== Candida albicans GLE2 RNA export factor ==

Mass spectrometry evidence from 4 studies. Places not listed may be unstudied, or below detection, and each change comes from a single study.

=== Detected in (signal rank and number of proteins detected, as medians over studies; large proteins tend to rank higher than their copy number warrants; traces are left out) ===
cultured cells: #1300 of 3600 (3 studies, 1300 to 1600)
bone marrow-derived macrophages (Mus musculus with Candida albicans): #3600 of 9300 (1 study)

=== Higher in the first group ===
Lee medium vs YNB minimal medium — Candida albicans SC5314 cells — 2.6× (n=4)